## pks (Polyketide synthase) in Mycolicibacterium smegmatis

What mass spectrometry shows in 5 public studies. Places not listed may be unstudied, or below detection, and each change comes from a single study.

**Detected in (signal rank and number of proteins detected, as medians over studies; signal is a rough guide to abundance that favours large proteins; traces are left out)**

* cultured cells | no. 560 of 3200 (4 studies, 280 to 1000)

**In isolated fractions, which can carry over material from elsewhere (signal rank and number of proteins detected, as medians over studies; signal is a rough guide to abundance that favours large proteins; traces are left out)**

* cultured cells, soluble fraction | no. 64 of 1600 (1 study)
* cultured cells, ribosomes | no. 400 of 3100 (1 study)

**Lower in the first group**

* heat shock 45 °C for 3 h vs 37 °C, wild type — Mycolicibacterium smegmatis MC2 155 cultures grown in 7H9 medium — 2.1x (n=3)